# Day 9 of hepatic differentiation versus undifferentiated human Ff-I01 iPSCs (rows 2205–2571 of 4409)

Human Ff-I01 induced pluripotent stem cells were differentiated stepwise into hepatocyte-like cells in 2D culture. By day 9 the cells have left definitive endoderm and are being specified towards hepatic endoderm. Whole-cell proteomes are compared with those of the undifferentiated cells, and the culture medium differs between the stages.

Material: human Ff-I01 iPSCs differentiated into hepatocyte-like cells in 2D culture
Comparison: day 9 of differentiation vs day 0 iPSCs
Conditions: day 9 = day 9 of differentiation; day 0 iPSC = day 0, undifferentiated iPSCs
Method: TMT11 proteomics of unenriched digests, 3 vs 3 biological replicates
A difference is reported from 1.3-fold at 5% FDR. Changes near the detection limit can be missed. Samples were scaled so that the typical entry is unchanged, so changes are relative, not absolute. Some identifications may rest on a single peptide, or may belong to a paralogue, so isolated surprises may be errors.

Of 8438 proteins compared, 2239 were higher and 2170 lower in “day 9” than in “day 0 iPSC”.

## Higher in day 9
Gene,Description,Fold,q
KIF16B,Kinesin-like protein KIF16B,2.1×,0.001
UBE2J2,Ubiquitin-conjugating enzyme E2 J2,2.1×,0.002
SLC35B1,Solute carrier family 35 member B1,2.1×,0.04
RBM47,RNA-binding protein 47,2.1×,0.001
SERF2,Small EDRK-rich factor 2,2.1×,0.006
ATP5F1EP2,"ATP synthase subunit epsilon-like protein, mitochondrial",2.1×,0.01
CYP20A1,Cytochrome P450 20A1,2.1×,0.001
SC5D,Lathosterol oxidase,2.1×,0.01
POR,NADPH--cytochrome P450 reductase,2.1×,0.001
TPM4,,2.1×,0.008
ZDHHC9,Palmitoyltransferase,2.1×,0.03
ZNF761,Zinc finger protein 761,2.1×,0.01
KAT2A,Histone acetyltransferase KAT2A,2.1×,0.002
MVB12B,Multivesicular body subunit 12B,2.1×,0.008
EXT1,Exostosin-1,2.1×,0.003
MFSD10,Major facilitator superfamily domain-containing protein 10,2.1×,0.003
PLOD1,"Procollagen-lysine,2-oxoglutarate 5-dioxygenase 1",2.1×,0.002
GREB1,Protein GREB1,2.1×,0.02
SERAC1,Protein SERAC1,2.1×,0.004
CHST12,Carbohydrate sulfotransferase 12,2.1×,0.006
TSPO,Translocator protein,2.1×,0.05
POC1B-GALNT4,Polypeptide N-acetylgalactosaminyltransferase,2.1×,0.009
LMAN2,Vesicular integral-membrane protein VIP36,2.1×,0.0007
GPAA1,GPI-anchor transamidase component GPAA1,2.1×,0.001
NFKBIL1,NF-kappa-B inhibitor-like protein 1,2.1×,0.003
GLB1,Beta-galactosidase,2.1×,0.003
ALG11,"GDP-Man:Man(3)GlcNAc(2)-PP-Dol alpha-1,2-mannosyltransferase",2.1×,0.008
RPS27,Small ribosomal subunit protein eS27,2.1×,0.02
CASK,Peripheral plasma membrane protein CASK,2.1×,0.0009
GORASP1,Golgi reassembly-stacking protein 1,2.1×,0.004
ZSCAN20,Zinc finger and SCAN domain-containing protein 20,2.1×,0.01
ZNF516,Zinc finger protein 516,2.1×,0.001
SUPT4H1,Transcription elongation factor SPT4,2.1×,0.04
PSAP,Prosaposin,2.1×,0.005
FDX1,"Adrenodoxin, mitochondrial",2.1×,0.001
XXYLT1,Xyloside xylosyltransferase 1,2.1×,0.001
TMEM192,Transmembrane protein 192,2.1×,0.001
ABCA1,Phospholipid-transporting ATPase ABCA1,2.1×,0.001
KIF23,Kinesin-like protein KIF23,2.1×,0.002
RNF19A,E3 ubiquitin-protein ligase RNF19A,2.1×,0.05
BTD,Biotinidase,2.1×,0.002
MED13L,Mediator of RNA polymerase II transcription subunit 13-like,2.1×,0.006
MAN1A1,"Mannosyl-oligosaccharide 1,2-alpha-mannosidase IA",2.1×,0.003
NRM,Nurim,2.1×,0.002
MFSD8,Major facilitator superfamily domain-containing protein 8,2.1×,0.007
ALG13,UDP-N-acetylglucosamine transferase subunit ALG13,2.1×,0.005
ZNF189,Zinc finger protein 189,2.1×,0.01
VANGL1,Vang-like protein 1,2.1×,0.004
CNTNAP3,Contactin-associated protein-like 3B,2.1×,0.008
ALG1,Chitobiosyldiphosphodolichol beta-mannosyltransferase,2.1×,0.001
PLA2G15,Lysosomal phospholipase A and acyltransferase,2.1×,0.002
NHERF1,Na(+)/H(+) exchange regulatory cofactor NHE-RF1,2.1×,0.002
TMEM35B,Transmembrane protein 35B,2.1×,0.04
CTNNB1,Catenin beta-1,2.1×,0.001
STOML1,Stomatin-like protein 1,2.1×,0.009
NCBP3,Nuclear cap-binding protein subunit 3,2.1×,0.001
TYW1,S-adenosyl-L-methionine-dependent tRNA 4-demethylwyosine synthase TYW1,2.1×,0.004
KLC3,Kinesin light chain 3,2.1×,0.01
TTC13,Tetratricopeptide repeat protein 13,2.1×,0.003
NMNAT1,Nicotinamide/nicotinic acid mononucleotide adenylyltransferase 1,2.1×,0.001
IGSF3,Immunoglobulin superfamily member 3,2.1×,0.001
ZNF48,Zinc finger protein 48,2.1×,0.002
HNF1A,Hepatocyte nuclear factor 1-alpha,2.1×,0.01
PVR,Poliovirus receptor,2.1×,0.006
ABHD12,Lysophosphatidylserine lipase ABHD12,2.1×,0.002
MGAT2,"Alpha-1,6-mannosyl-glycoprotein 2-beta-N-acetylglucosaminyltransferase",2.1×,0.001
CAMSAP3,Calmodulin-regulated spectrin-associated protein 3,2.1×,0.002
TLE2,Transducin-like enhancer protein 2,2.1×,0.04
GSTK1,Glutathione S-transferase kappa 1,2.1×,0.001
ZBTB1,Zinc finger and BTB domain-containing protein 1,2.1×,0.02
LIG4,DNA ligase 4,2.1×,0.004
OAF,Out at first protein homolog,2.1×,0.006
TMEM87B,Transmembrane protein 87B,2.1×,0.003
TOR1A,Torsin-1A,2.1×,0.001
CHPF2,Chondroitin sulfate glucuronyltransferase,2.1×,0.002
ERP29,Endoplasmic reticulum resident protein 29,2.1×,0.002
EEA1,Early endosome antigen 1,2.1×,0.002
C17orf62,Cytochrome b-245 chaperone 1,2.1×,0.002
TMEM106B,Transmembrane protein 106B,2.1×,0.001
HINT2,Adenosine 5'-monophosphoramidase HINT2,2.1×,0.002
ACOX2,Peroxisomal acyl-coenzyme A oxidase 2,2.1×,0.006
FZD7,Frizzled-7,2.1×,0.001
CPXM1,Probable carboxypeptidase X1,2.1×,0.009
PTGR1,Prostaglandin reductase 1,2.1×,0.007
FAM83B,Protein FAM83B,2.1×,0.002
ARHGAP10,Rho GTPase-activating protein 10,2.1×,0.004
LMAN2L,VIP36-like protein,2.1×,0.001
TUBB2A,Tubulin beta-2A chain,2.1×,0.005
MAN1A2,"Mannosyl-oligosaccharide 1,2-alpha-mannosidase IB",2.1×,0.003
CCDC93,Coiled-coil domain-containing protein 93,2.1×,0.002
HTD2,"Hydroxyacyl-thioester dehydratase type 2, mitochondrial",2.1×,0.005
CISD1,CDGSH iron-sulfur domain-containing protein 1,2.1×,0.004
NOP56,Nucleolar protein 56,2.1×,0.001
SLC30A6,Zinc transporter 6,2.1×,0.01
ARV1,Protein ARV1,2.1×,0.02
PIGK,GPI-anchor transamidase,2.1×,0.001
NID1,Nidogen-1,2.1×,0.01
ATAD1,Outer mitochondrial transmembrane helix translocase,2.1×,0.002
PTPN14,Tyrosine-protein phosphatase non-receptor type 14,2×,0.002
ZNF316,Zinc finger protein 316,2×,0.009
LRRC1,Leucine-rich repeat-containing protein 1,2×,0.007
VDAC3,Voltage-dependent anion-selective channel protein 3,2×,0.001
LMBRD2,G-protein coupled receptor-associated protein LMBRD2,2×,0.004
ANKRD46,Ankyrin repeat domain-containing protein 46,2×,0.001
VAPB,Vesicle-associated membrane protein-associated protein B/C,2×,0.003
TYRO3,Receptor protein-tyrosine kinase,2×,0.002
AGPAT4,1-acyl-sn-glycerol-3-phosphate acyltransferase delta,2×,0.002
HMGCR,3-hydroxy-3-methylglutaryl-coenzyme A reductase,2×,0.007
TRPM7,Transient receptor potential cation channel subfamily M member 7,2×,0.003
CHD2,Chromodomain-helicase-DNA-binding protein 2,2×,0.003
PURB,Transcriptional regulator protein Pur-beta,2×,0.001
ARHGAP23,Rho GTPase-activating protein 23,2×,0.007
BCAT2,"Branched-chain-amino-acid aminotransferase, mitochondrial",2×,0.001
ODR4,Protein odr-4 homolog,2×,0.002
CD81,Tetraspanin,2×,0.001
H3C1,Histone H3.1,2×,0.01
ZNF493,Zinc finger protein 493,2×,0.05
RAB5IF,GEL complex subunit OPTI,2×,0.005
SLC27A1,Long-chain fatty acid transport protein 1,2×,0.003
FYTTD1,UAP56-interacting factor,2×,0.003
STARD3NL,MLN64 N-terminal domain homolog,2×,0.009
DECR1,"2,4-dienoyl-CoA reductase [(3E)-enoyl-CoA-producing], mitochondrial",2×,0.004
RFT1,Protein RFT1 homolog,2×,0.003
CCNY,Cyclin-Y,2×,0.003
GPR107,Protein GPR107,2×,0.001
KRAS,GTPase KRas,2×,0.002
MGAT4B,"Alpha-1,3-mannosyl-glycoprotein 4-beta-N-acetylglucosaminyltransferase B",2×,0.008
NEO1,Neogenin,2×,0.002
MOSPD2,Motile sperm domain-containing protein 2,2×,0.001
RASSF8,Ras association domain-containing protein 8,2×,0.002
CNNM3,Metal transporter CNNM3,2×,0.005
FAM3C,Protein FAM3C,2×,0.002
CLCC1,Chloride channel CLIC-like protein 1,2×,0.002
NKRF,NF-kappa-B-repressing factor,2×,0.001
PLEKHB2,Pleckstrin homology domain-containing family B member 2,2×,0.005
ESYT2,Extended synaptotagmin-2,2×,0.001
COMMD3-BMI1,Polycomb complex protein BMI-1,2×,0.001
RNASEL,2-5A-dependent ribonuclease,2×,0.01
RP9,Retinitis pigmentosa 9 protein,2×,0.008
LAMTOR1,Ragulator complex protein LAMTOR1,2×,0.005
MPC2,Mitochondrial pyruvate carrier 2,2×,0.005
ZNF592,Zinc finger protein 592,2×,0.004
HSPA5,Endoplasmic reticulum chaperone BiP,2×,0.001
CALCOCO2,Calcium-binding and coiled-coil domain-containing protein 2,2×,0.004
ADAM9,Disintegrin and metalloproteinase domain-containing protein 9,2×,0.002
H3BN98,40S ribosomal protein S15a,2×,0.001
OS9,Protein OS-9,2×,0.003
FURIN,Furin,2×,0.004
NFXL1,NF-X1-type zinc finger protein NFXL1,2×,0.001
ABCD1,ATP-binding cassette sub-family D member 1,2×,0.002
SLCO4C1,Solute carrier organic anion transporter family member 4C1,2×,0.05
NUDT19,Acyl-coenzyme A diphosphatase NUDT19,2×,0.003
SLMAP,Sarcolemmal membrane-associated protein,2×,0.001
PRKAR2A,cAMP-dependent protein kinase type II-alpha regulatory subunit,2×,0.001
FXR2,RNA-binding protein FXR2,2×,0.002
ACAN,Aggrecan core protein,2×,0.02
TEAD3,Transcriptional enhancer factor TEF-5,2×,0.004
DNAJB11,DnaJ homolog subfamily B member 11,2×,0.002
FAM20C,Extracellular serine/threonine protein kinase FAM20C,2×,0.01
HTRA2,"Serine protease HTRA2, mitochondrial",2×,0.002
A1CF,APOBEC1 complementation factor,2×,0.001
TXNDC11,Thioredoxin domain-containing protein 11,2×,0.009
SQOR,"Sulfide:quinone oxidoreductase, mitochondrial",2×,0.009
BAZ1A,Bromodomain adjacent to zinc finger domain protein 1A,2×,0.002
TRAF4,TNF receptor-associated factor 4,2×,0.002
PALS1,Protein PALS1,2×,0.001
DDX52,Probable ATP-dependent RNA helicase DDX52,2×,0.003
FRMD8,FERM domain-containing protein 8,2×,0.003
ILVBL,2-hydroxyacyl-CoA lyase 2,2×,0.004
H6PD,GDH/6PGL endoplasmic bifunctional protein,2×,0.002
EPC2,Enhancer of polycomb homolog 2,2×,0.03
SLC25A3,Solute carrier family 25 member 3,2×,0.005
DIPK2A,Divergent protein kinase domain 2A,2×,0.002
RPN2,Dolichyl-diphosphooligosaccharide--protein glycosyltransferase subunit 2,2×,0.001
ATXN1L,Ataxin-1-like,2×,0.003
TM9SF4,Transmembrane 9 superfamily member 4,2×,0.002
CLK4,Dual specificity protein kinase CLK4,2×,0.007
TMEM70,"Transmembrane protein 70, mitochondrial",2×,0.002
EPB41L2,Band 4.1-like protein 2,2×,0.002
ARHGAP39,Rho GTPase-activating protein 39,2×,0.005
TRAM1,Translocating chain-associated membrane protein 1,2×,0.006
HMGN1,Non-histone chromosomal protein HMG-14,2×,0.002
ZNF521,Zinc finger protein 521,2×,0.002
REEP3,Receptor expression-enhancing protein 3,2×,0.003

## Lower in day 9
Gene name,Protein,Fold,q
PDXP,Chronophin,1.9×,0.002
METTL2B,tRNA N(3)-cytidine methyltransferase METTL2B,1.9×,0.006
IMPA1,Inositol monophosphatase 1,1.9×,0.004
KCTD2,BTB/POZ domain-containing protein KCTD2,1.9×,0.009
ATRIP,ATR-interacting protein,1.9×,0.01
CHKB,Choline/ethanolamine kinase,1.9×,0.04
SET,Protein SET,1.9×,0.004
RFXAP,Regulatory factor X-associated protein,1.9×,0.04
RABGAP1,Rab GTPase-activating protein 1,1.9×,0.002
RTN4IP1,"NAD(P)H oxidoreductase RTN4IP1, mitochondrial",1.9×,0.003
XPO6,Exportin-6,1.9×,0.004
FAM219B,Protein FAM219B,1.9×,0.03
AMPD2,AMP deaminase 2,1.9×,0.003
TELO2,Telomere length regulation protein TEL2 homolog,1.9×,0.003
EIF5B,Eukaryotic translation initiation factor 5B,1.9×,0.005
GCN1,Stalled ribosome sensor GCN1,1.9×,0.005
C9orf78,Splicing factor C9orf78,1.9×,0.004
ELP4,Elongator complex protein 4,1.9×,0.003
PTPN11,Tyrosine-protein phosphatase non-receptor type 11,1.9×,0.002
PAFAH1B2,Platelet-activating factor acetylhydrolase IB subunit alpha2,1.9×,0.01
THOP1,Thimet oligopeptidase,1.9×,0.003
SH3GLB2,Endophilin-B2,1.9×,0.002
GSTM3,Glutathione S-transferase Mu 3,1.9×,0.008
CIAO2B,Cytosolic iron-sulfur assembly component 2B,1.9×,0.003
MTFMT,"Methionyl-tRNA formyltransferase, mitochondrial",1.9×,0.004
RPL38,Large ribosomal subunit protein eL38,1.9×,0.008
CYRIB,CYFIP-related Rac1 interactor B,1.9×,0.003
ATOX1,Copper transport protein ATOX1,1.9×,0.002
USP28,Ubiquitin carboxyl-terminal hydrolase 28,1.9×,0.002
UBA3,NEDD8-activating enzyme E1 catalytic subunit,1.9×,0.004
APEX1,DNA repair nuclease/redox regulator APEX1,1.9×,0.003
SKIC2,Superkiller complex protein 2,1.9×,0.002
FADD,FAS-associated death domain protein,1.9×,0.004
SUPT16H,FACT complex subunit SPT16,1.9×,0.002
EIF4A2,Eukaryotic initiation factor 4A-II,1.9×,0.006
ARL3,ADP-ribosylation factor-like protein 3,1.9×,0.005
HARS1,"Histidine--tRNA ligase, cytoplasmic",1.9×,0.004
MAPK10,Mitogen-activated protein kinase 10,1.9×,0.007
ABL2,Tyrosine-protein kinase ABL2,1.9×,0.008
WDR77,Methylosome protein WDR77,1.9×,0.004
CDKN2AIPNL,CDKN2AIP N-terminal-like protein,1.9×,0.002
TXNL1,Thioredoxin-like protein 1,1.9×,0.003
UBE2V2,Ubiquitin-conjugating enzyme E2 variant 2,1.9×,0.004
NOP53,Ribosome biogenesis protein NOP53,1.9×,0.002
EIF1B,Eukaryotic translation initiation factor 1b,1.9×,0.01
GCLM,Glutamate--cysteine ligase regulatory subunit,1.9×,0.003
ATG7,Ubiquitin-like modifier-activating enzyme ATG7,1.9×,0.003
RNF31,E3 ubiquitin-protein ligase RNF31,1.9×,0.005
RPL18,60S ribosomal protein L18,1.9×,0.002
SMYD4,Protein-lysine N-methyltransferase SMYD4,1.9×,0.006
LIPA,Lysosomal acid lipase/cholesteryl ester hydrolase,1.9×,0.005
POU2F1,"POU domain, class 2, transcription factor 1",1.9×,0.002
NAA16,"N-alpha-acetyltransferase 16, NatA auxiliary subunit",1.9×,0.02
BARGIN,Bargin,1.9×,0.005
TRIP6,Thyroid receptor-interacting protein 6,1.9×,0.004
HGH1,Protein HGH1 homolog,1.9×,0.002
RFC3,Replication factor C subunit 3,1.9×,0.002
KATNB1,Katanin p80 WD40 repeat-containing subunit B1,1.9×,0.004
SMAP,Small acidic protein,1.9×,0.003
TBC1D17,TBC1 domain family member 17,1.9×,0.005
C2orf69,Mitochondrial protein C2orf69,1.9×,0.01
ELP5,Elongator complex protein 5,1.9×,0.004
DNMT1,DNA (cytosine-5)-methyltransferase 1,1.9×,0.003
TTC12,Tetratricopeptide repeat protein 12,1.9×,0.009
SARG,Specifically androgen-regulated gene protein,1.9×,0.009
ZBTB3,Zinc finger and BTB domain-containing protein 3,1.9×,0.01
EIF4G3,Eukaryotic translation initiation factor 4 gamma 3,1.9×,0.004
FNTB,Protein farnesyltransferase subunit beta,1.9×,0.007
MCMBP,Mini-chromosome maintenance complex-binding protein,1.9×,0.003
PEPD,Xaa-Pro dipeptidase,1.9×,0.005
PPM1G,Protein phosphatase 1G,1.9×,0.003
ANKHD1,Ankyrin repeat and KH domain-containing protein 1,1.9×,0.004
PFDN4,Prefoldin subunit 4,1.9×,0.002
CTH,Cystathionine gamma-lyase,1.9×,0.006
RNF123,E3 ubiquitin-protein ligase RNF123,1.9×,0.005
Mgu,Uroporphyrinogen-III synthase,1.9×,0.003
TRIM65,E3 ubiquitin-protein ligase TRIM65,1.9×,0.004
MARS1,"Methionine--tRNA ligase, cytoplasmic",1.9×,0.003
C1QBP,"Complement component 1 Q subcomponent-binding protein, mitochondrial",1.9×,0.002
RNASEH2B,Ribonuclease H2 subunit B,1.9×,0.005
CAND1,Cullin-associated NEDD8-dissociated protein 1,1.9×,0.006
PGM2,Phosphopentomutase,1.9×,0.006
ACAT2,"Acetyl-CoA acetyltransferase, cytosolic",1.9×,0.008
ROBO2,Roundabout homolog 2,1.9×,0.01
ARHGEF40,Rho guanine nucleotide exchange factor 40,1.9×,0.003
YWHAH,14-3-3 protein eta,1.9×,0.004
CDV3,Protein CDV3 homolog,1.9×,0.02
PSMA5,Proteasome subunit alpha type-5,1.9×,0.005
MTHFD1L,"Monofunctional C1-tetrahydrofolate synthase, mitochondrial",1.9×,0.003
CXADR,Coxsackievirus and adenovirus receptor,1.9×,0.002
PDCD2L,Programmed cell death protein 2-like,1.9×,0.005
UBE2L3,Ubiquitin-conjugating enzyme E2 L3,1.9×,0.002
EIF3B,Eukaryotic translation initiation factor 3 subunit B,1.9×,0.003
ILRUN,Protein ILRUN,1.9×,0.008
NUDT12,NAD-capped RNA hydrolase NUDT12,1.9×,0.003
TLE1,Transducin-like enhancer protein 1,1.9×,0.003
STK26,Serine/threonine-protein kinase 26,1.9×,0.002
SLAIN1,SLAIN motif-containing protein 1,1.9×,0.02
ARHGAP1,Rho GTPase-activating protein 1,1.9×,0.002
NQO2,Ribosyldihydronicotinamide dehydrogenase [quinone],1.9×,0.007
AK1,Adenylate kinase isoenzyme 1,1.9×,0.005
ENAH,Protein enabled homolog,1.8×,0.003
PAIP2,Polyadenylate-binding protein-interacting protein 2,1.8×,0.009
BIRC5,Baculoviral IAP repeat-containing protein 5,1.8×,0.008
TSEN54,tRNA-splicing endonuclease subunit Sen54,1.8×,0.02
LSM1,U6 snRNA-associated Sm-like protein LSm1,1.8×,0.004
HMGB1,High mobility group protein B1,1.8×,0.004
KDM3B,Lysine-specific demethylase 3B,1.8×,0.002
KCTD9,BTB/POZ domain-containing protein KCTD9,1.8×,0.009
EIF4B,Eukaryotic translation initiation factor 4B,1.8×,0.01
ADK,Adenosine kinase,1.8×,0.005
TARBP2,RISC-loading complex subunit TARBP2,1.8×,0.003
THG1L,Probable tRNA(His) guanylyltransferase,1.8×,0.005
EIF4E,Eukaryotic translation initiation factor 4E,1.8×,0.002
CTU1,Cytoplasmic tRNA 2-thiolation protein 1,1.8×,0.008
EIF2D,Eukaryotic translation initiation factor 2D,1.8×,0.002
WRN,Bifunctional 3'-5' exonuclease/ATP-dependent helicase WRN,1.8×,0.002
WRAP73,WD repeat-containing protein WRAP73,1.8×,0.004
FBXO30,F-box only protein 30,1.8×,0.02
RFC4,Replication factor C subunit 4,1.8×,0.002
RFC5,Replication factor C subunit 5,1.8×,0.002
CHAF1A,Chromatin assembly factor 1 subunit A,1.8×,0.002
EEF1A1,Elongation factor 1-alpha 1,1.8×,0.004
MAP3K7,Mitogen-activated protein kinase kinase kinase 7,1.8×,0.006
CHURC1-FNTB,Protein farnesyltransferase subunit beta,1.8×,0.04
DPP3,Dipeptidyl peptidase 3,1.8×,0.003
RPS26,Small ribosomal subunit protein eS26,1.8×,0.003
AASDHPPT,L-aminoadipate-semialdehyde dehydrogenase-phosphopantetheinyl transferase,1.8×,0.002
ANAPC5,Anaphase-promoting complex subunit 5,1.8×,0.002
MSH6,DNA mismatch repair protein Msh6,1.8×,0.006
TTC1,Tetratricopeptide repeat protein 1,1.8×,0.005
RAP1GAP,Rap1 GTPase-activating protein 1,1.8×,0.01
TRIR,Telomerase RNA component interacting RNase,1.8×,0.02
ALDH7A1,Alpha-aminoadipic semialdehyde dehydrogenase,1.8×,0.005
COQ8A,"Atypical kinase COQ8A, mitochondrial",1.8×,0.005
EIF4EBP2,Eukaryotic translation initiation factor 4E-binding protein 2,1.8×,0.008
UHRF1,E3 ubiquitin-protein ligase UHRF1,1.8×,0.003
COPS5,COP9 signalosome complex subunit 5,1.8×,0.002
ACSL4,Long-chain-fatty-acid--CoA ligase 4,1.8×,0.002
CDCA8,Borealin,1.8×,0.01
CIAPIN1,Anamorsin,1.8×,0.003
TSEN34,tRNA-splicing endonuclease subunit Sen34,1.8×,0.01
TCEAL4,Transcription elongation factor A protein-like 4,1.8×,0.006
LACTB2,Endoribonuclease LACTB2,1.8×,0.002
CUL4A,Cullin-4A,1.8×,0.002
MAP4K3,Mitogen-activated protein kinase kinase kinase kinase 3,1.8×,0.006
HERC2,E3 ubiquitin-protein ligase HERC2,1.8×,0.003
WEE1,Wee1-like protein kinase,1.8×,0.009
KIF20A,Kinesin-like protein KIF20A,1.8×,0.004
ALDH9A1,4-trimethylaminobutyraldehyde dehydrogenase,1.8×,0.003
PNPO,Pyridoxine-5'-phosphate oxidase,1.8×,0.007
DRG2,Developmentally-regulated GTP-binding protein 2,1.8×,0.004
PCNP,PEST proteolytic signal-containing nuclear protein,1.8×,0.008
OLA1,Obg-like ATPase 1,1.8×,0.005
PRPF40B,Pre-mRNA-processing factor 40 homolog B,1.8×,0.005
EPRS1,Bifunctional glutamate/proline--tRNA ligase,1.8×,0.003
TXLNA,Alpha-taxilin,1.8×,0.004
PRDX2,Peroxiredoxin-2,1.8×,0.008
NARS,,1.8×,0.009
PPP2R1A,Serine/threonine-protein phosphatase 2A 65 kDa regulatory subunit A alpha isoform,1.8×,0.006
ECI2,Enoyl-CoA delta isomerase 2,1.8×,0.006
TRAPPC12,Trafficking protein particle complex subunit 12,1.8×,0.005
ZNF787,Zinc finger protein 787,1.8×,0.05
TONSL,Tonsoku-like protein,1.8×,0.005
CIAO2A,Cytosolic iron-sulfur assembly component 2A,1.8×,0.006
UBR2,E3 ubiquitin-protein ligase UBR2,1.8×,0.006
CCT4,T-complex protein 1 subunit delta,1.8×,0.006
APITD1,Centromere protein S,1.8×,0.04
C11orf68,UPF0696 protein C11orf68,1.8×,0.006
GPS1,COP9 signalosome complex subunit 1,1.8×,0.003
NARS1,"Asparagine--tRNA ligase, cytoplasmic",1.8×,0.006
BCCIP,BRCA2 and CDKN1A-interacting protein,1.8×,0.002
ARMC9,LisH domain-containing protein ARMC9,1.8×,0.004
HAT1,Histone acetyltransferase type B catalytic subunit,1.8×,0.003
PSPH,Phosphoserine phosphatase,1.8×,0.004
TBRG4,FAST kinase domain-containing protein 4,1.8×,0.002
TNRC6B,Trinucleotide repeat-containing gene 6B protein,1.8×,0.009
PEX1,Peroxisomal ATPase PEX1,1.8×,0.005
MSTO1,Protein misato homolog 1,1.8×,0.01
FBXO7,F-box only protein 7,1.8×,0.01
UXT,Protein UXT,1.8×,0.01
NAP1L4,Nucleosome assembly protein 1-like 4,1.8×,0.003
PEX5,Peroxisomal targeting signal 1 receptor,1.8×,0.003